## PF3D7_0917600 – RNA helicase in Plasmodium falciparum

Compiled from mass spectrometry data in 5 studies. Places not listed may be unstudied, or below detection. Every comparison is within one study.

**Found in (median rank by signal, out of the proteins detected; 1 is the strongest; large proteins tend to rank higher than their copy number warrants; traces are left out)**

  cultured cells	no. 1100 of 3800 (2 studies, 990 to 1200)
  gametocytes	no. 1300 of 4300 (1 study)
  asexual blood stage (Plasmodium falciparum with Homo sapiens)	no. 1600 of 5900 (1 study)
  cultured cells (Plasmodium falciparum with Homo sapiens)	no. 1400 of 2500 (1 study)
  stage V gametocytes	no. 1400 of 2300 (1 study)